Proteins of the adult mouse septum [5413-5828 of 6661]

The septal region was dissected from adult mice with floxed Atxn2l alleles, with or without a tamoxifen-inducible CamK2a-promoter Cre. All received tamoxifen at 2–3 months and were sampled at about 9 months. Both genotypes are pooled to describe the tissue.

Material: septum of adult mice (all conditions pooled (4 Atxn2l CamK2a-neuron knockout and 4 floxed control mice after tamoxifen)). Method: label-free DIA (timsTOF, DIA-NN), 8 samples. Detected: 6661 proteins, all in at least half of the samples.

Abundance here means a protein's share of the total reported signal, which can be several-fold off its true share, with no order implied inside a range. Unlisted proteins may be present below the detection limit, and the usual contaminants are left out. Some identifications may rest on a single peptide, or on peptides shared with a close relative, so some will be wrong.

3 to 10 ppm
  ABCA8
  ABCG1
  ABHD17C
  ACTA1
  ACTL6A
  ACTR6
  ALDH1L2
  AMIGO2
  ANKLE2
  ANKRD50
  ANO2
  ANO8
  AP3S2
  ARHGAP10
  ARHGAP20
  ARHGEF10L
  ARMCX2
  ARNT2
  ARSA
  ASCC3
  ATF7IP
  ATG13
  ATG14
  ATG9A
  ATP11B
  ATP23
  BACE1
  BCAR3
  BMAL1
  BRD2
  BRMS1L
  C12orf29
  Chromosome 1 open reading frame 122 (C1orf122) from Balaenoptera musculus
  C1orf52
  C1QBP
  C1QL2
  C7orf25
  CAAP1
  CALHM5
  CAMTA1
  CASP3
  CASTOR2
  CAVIN3
  CC2D2A
  CCDC28B
  CCP110
  CDADC1
  CDC123
  CDH20
  CDK5R1
  CDK5RAP3
  CDK7
  CDKAL1
  CHD8
  CHKA
  CHRM2
  CISD3
  CLIP4
  CLOCK
  CLPTM1L
  CLVS2
  CNPY4
  COG1
  COL12A1
  COL6A1
  COL6A2
  CPT1C
  CRLF3
  CSMD2
  DCAF1
  DCAF5
  DCUN1D3
  DDX41
  DDX47
  DENND4C
  DENND6B
  DESI2
  DHCR7
  DHRS13
  DHX57
  DIPK1A
  DKK3
  DLG5
  DNAH5
  DNAJB13
  DNAJC24
  DOCK2
  DOP1A
  DOP1B
  DPF3
  DPH1
  DPH6
  DPP8
  DTYMK
  DYDC2
  DYRK1B
  DYSF
  ECEL1
  EED
  EFHC1
  EFNB2
  EIF1AX
  EIF2AK4
  EMC4
  EMG1
  ENTPD2
  EOGT
  EPB41L5
  EPC2
  EPHA5
  EPHB1
  EPHX2
  ERCC4
  EXTL3
  FABP7
  Protein NOXP20 (FAM114A1) from Pipra filicauda
  FAM13C
  FAT3
  FAXC
  FBXL18
  FBXL2
  FCHSD1
  FGD1
  FGD2
  FGD5
  FGGY
  FLCN
  FOCAD
  FOXJ3
  FOXK2
  FRS2
  FUT8
  FUT9
  FXYD7
  GAB2
  GABRA5
  GALNT1
  GATAD2A
  GEMIN8
  GHITM
  GKAP1
  GOLGA7B
  GOLPH3L
  GORAB
  GPC6
  GPR107
  GPR162
  GPR26
  GRIK3
  GRIN2D
  GRIP2
  GRK6
  GRN
  GSKIP
  GTF2E2
  GUSB
  HARS2
  HCFC2
  HECA
  HHATL
  HMBOX1
  HSD11B1
  IFNGR1
  INPP4B
  INPP5K
  INTS11
  ITGB1BP1
  ITGB3
  JAK2
  JMJD6
  JUND
  KAT5
  KAT7
  KATNA1
  KCNB2
  KCNH2
  KCNK2
  KCTD1
  KCTD3
  KIAA1522 (KIAA1522) from Felis catus
  KIF13A
  KIRREL1
  KIRREL3
  KLC3
  KLF13
  KLHL36
  KLHL7
  KLHL9
  KPNA5
  LCA5
  LENG8
  LINGO2
  LINGO3
  LMO3
  LONP2
  LPCAT4
  LRATD1
  LRRC75A
  LRRC8B
  LRRN2
  LRRTM3
  LTN1
  LURAP1
  M6PR
  MACO1
  MANEAL
  MAP3K20
  MARS2
  MAST3
  MAST4
  MATN4
  MBD3
  MCC
  MCMBP
  MED10
  MED16
  MED17
  MED22
  MEN1
  METTL14
  MID1
  MINDY1
  MORC2
  MORC3
  MRGPRF
  MRPL9
  MRPS24
  MRPS28
  MTF1
  MTO1
  MYL12B
  MYO10
  NAALAD2
  NANOS1
  NEU1
  NEURL4
  NFIC
  NFKB2
  NFXL1
  NFYB
  NGFR
  NGLY1
  NIPBL
  NMD3
  NOB1
  NOTCH2
  NPTX2
  NSG1
  NUP160
  NUP88
  NVL
  NXN
  OSBPL3
  OTUB2
  PANX1
  PARD6B
  PCDH8
  PCMTD2
  PCNX1
  PCNX3
  PCYOX1L
  PEG3
  PHF2
  PHKG1
  PID1
  PLA2G4A
  PLD1
  PLEKHD1
  PLEKHF2
  PLEKHG1
  PMCH
  PNISR
  POFUT1
  POGLUT3
  POLR3B
  POLR3F
  PON2
  PON3
  POP1
  PPFIBP1
  PPIL2
  PPOX
  PPP1R11
  PPP2R1B
  PPWD1
  PRKRIP1
  PRMT2
  PRMT3
  PROX1
  PRPF18
  PRPF39
  PRRT1
  PTGES2
  PTPN12
  PUS1
  RAB34
  RADIL
  RAI1
  RBM28
  RBMS3
  RBP2
  RBPJ
  RCOR3
  RDH10
  RDH11
  RGL1
  RIMS4
  RING1
  RIOK3
  RMDN1
  RNASE4
  RNASEK
  RND3
  RNF220
  RNF31
  RPGR
  RPS6KA4
  RPUSD4
  RRAS
  RSBN1
  RTN4R
  RYBP
  Protein S100 (S100a16) from Cephalopterus ornatus
  SAMD4B
  SCRIB
  SCRN2
  SDF2L1
  SEMA5A
  SFRP1
  SGCE
  SH2D3C
  SHMT1
  SIRT5
  SLC25A15
  SLC25A35
  SLC30A5
  SLC35B1
  SLC5A3
  SLC6A5
  SLC6A7
  SLC9A8
  SLC9A9
  SLITRK2
  SMARCC1
  SMG6
  SMG8
  SMNDC1
  SMOX
  SNX29
  SORCS1
  SPAG1
  SPATS2
  SPCS3
  SPRED3
  SSBP2
  SSX2IP
  STX2
  STXBP4
  SUDS3
  SUGP1
  SULF1
  SUN1
  SUN2
  SYNPO2
  SYTL2
  TADA3
  TAF10
  TBC1D19
  TBC1D23
  TBCC
  TCAIM
  TDG
  TGFBRAP1
  THBS1
  THBS4
  Transmembrane protein 230 (TMEM230) from Trichinella britovi
  Transmembrane protein 266 (TMEM266) from Anas platyrhynchos
  TNFRSF21
  TOR1AIP1
  TRABD
  TRIM44
  TRIM47
  TRIM56
  TRUB1
  TSR1
  TTC19
  TTC4
  TTC8
  TULP4
  TXLNG
  UBA52
  UBE2E1
  UBE2F
  UEVLD
  UNC5D
  USP20
  USP33
  USP34
  VRK1
  VSTM2A
  WNT5A
  XKR4
  XKR6
  YIPF3
  YOD1
  ZBTB16
  ZC3H12B
  ZNF281
  ZNF365
  ZNF384
  ZNF768
  ZNF787
  ZNF800
  ZNF830
  ZNRF1
  ZNRF2